## Trichomonas vaginalis CS domain-containing protein (TVAG_137270)

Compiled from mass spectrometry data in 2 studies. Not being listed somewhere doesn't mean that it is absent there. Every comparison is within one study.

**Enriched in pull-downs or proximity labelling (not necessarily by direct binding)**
- anti-HA pull-downs from hydrogenosomes of Trichomonas vaginalis cultured cells; TvTom40-2-HA pull-down vs wild-type control, crosslinked: 5.8-fold (n=4)
- anti-HA pull-downs from hydrogenosomes of Trichomonas vaginalis cultured cells; Tom36 pull-down vs wild-type control, crosslinked: 5.1-fold (n=4)
- anti-HA pull-downs from hydrogenosomes of Trichomonas vaginalis cultured cells; Sam50-HA pull-down vs wild-type control, crosslinked: 2.7-fold (n=4)
- anti-HA pull-downs from isolated hydrogenosomes of Trichomonas vaginalis; HA-tagged TVAG_370860 pull-down vs untagged parent strain: quantified only in TVAG_370860 bait (n=3)